## rps-27A Ubiquitin-like protein 1-ribosomal protein eS31 fusion protein in Caenorhabditis elegans

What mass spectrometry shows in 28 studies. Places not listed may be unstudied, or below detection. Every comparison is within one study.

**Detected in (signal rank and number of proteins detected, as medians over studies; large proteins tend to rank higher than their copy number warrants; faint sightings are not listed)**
* adult worm  #210 of 2100 (1 study)
* embryo  #220 of 1900 (1 study)
* whole organism  #350 of 4500 (5 studies, 160 to 2100)
* L4 larva  #390 of 3800 (2 studies, 390 to 400)
* whole body  #500 of 5100 (7 studies, 95 to 2200)
* larva  #420 of 3300 (1 study)
* whole worm  #280 of 1400 (1 study)
* whole animal  #560 of 5000 (3 studies, 530 to 1500)
* gravid adult  #470 of 3400 (1 study)
* dauer larva  #670 of 3100 (1 study)
* young adult  #760 of 3000 (2 studies, 460 to 1000)

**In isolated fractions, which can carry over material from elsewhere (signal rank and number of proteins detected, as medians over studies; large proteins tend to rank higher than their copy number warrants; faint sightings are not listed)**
* larva, soluble fraction  #100 of 790 (1 study)
* L4 larva, mitochondria  #360 of 5900 (1 study)
* whole animal, polysomes  #280 of 2900 (1 study)
* whole-animal lysate, soluble fraction  #400 of 4000 (1 study)
* whole-animal lysate, insoluble fraction  #370 of 2700 (1 study)
* whole animal, insoluble fraction  #670 of 3900 (1 study)

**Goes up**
* whole daf-2(e1370) mutant Caenorhabditis elegans larvae; L3 larvae (exiting dauer) vs dauer larvae: 1.9x (n=3)
* insoluble fraction of lysate from non-synchronized hsp-17 deletion Caenorhabditis elegans heated at 37 °C; added Hsp16.2 vs no added chaperone: 3.1x (n=4)
* whole adult C. elegans worms; day 15 vs day 1 of adulthood, wild type: 1.7x (n=4)

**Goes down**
* single whole adult Caenorhabditis elegans worms; adult day 5 vs adult day 1: 2x (n=11)
* insoluble protein aggregates from Caenorhabditis elegans; day 6 vs day 0, wild type: 2.1x (n=3)
* insoluble fraction of lysate from non-synchronized hsp-17 deletion Caenorhabditis elegans heated at 37 °C; added Sip1 vs no added chaperone: 1.5x (n=4)
* whole adult Caenorhabditis elegans worms fed E. coli HT115; tif-1A RNAi vs control RNAi at adult day 12: 1.7x (n=5)
* whole adult Caenorhabditis elegans worms fed E. coli HT115; adult day 12 vs adult day 2, both control RNAi: 1.6x (n=5)
* whole 4-day-old adult Caenorhabditis elegans EG1285 unc-47p::GFP GABAergic reporter worms; 200 µg/mL silica nanoparticles vs water mock control: 1.7x (n=6)

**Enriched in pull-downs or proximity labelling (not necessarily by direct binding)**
* TurboID proximity-labelling pull-downs from adult Caenorhabditis elegans; TurboID::PRG-1 pull-down vs TurboID::PIE-1 3'UTR control: 2.6x (n=3)
* TurboID proximity-labelling pull-downs from adult Caenorhabditis elegans; TurboID::NPP-14 pull-down vs TurboID::PIE-1 3'UTR control: 2.9x (n=3)

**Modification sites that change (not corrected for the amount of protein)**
* K101 ubiquitination (diGly remnant on lysine) (P37165): whole day-5 adult Caenorhabditis elegans worms; rpn-6 RNAi vs empty-vector RNAi: 1.9x higher (n=3)